## TCDM_02884 – ABC1 protein, Trypanosoma cruzi [V5BQ67]

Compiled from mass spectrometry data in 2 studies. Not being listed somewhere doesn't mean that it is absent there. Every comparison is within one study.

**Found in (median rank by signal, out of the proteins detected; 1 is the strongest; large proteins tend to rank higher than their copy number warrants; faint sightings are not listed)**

* cultured cells	no. 1800 of 3400 (2 studies)

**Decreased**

* Trypanosoma cruzi Sylvio X10 metacyclic trypomastigotes purified from culture vs Trypanosoma cruzi Sylvio X10 epimastigotes from axenic culture; metacyclic trypomastigotes vs epimastigotes: 4× (n=4)
* Trypanosoma cruzi Sylvio X10 amastigotes purified from infected H9-C2 cardiomyocyte cultures vs Trypanosoma cruzi Sylvio X10 epimastigotes from axenic culture; amastigotes vs epimastigotes: 9.4× (n=4)
* Trypanosoma cruzi Sylvio X10 cell culture-derived trypomastigotes from infected H9-C2 cardiomyocyte cultures vs Trypanosoma cruzi Sylvio X10 epimastigotes from axenic culture; cell-derived trypomastigotes vs epimastigotes: 4.9× (n=4)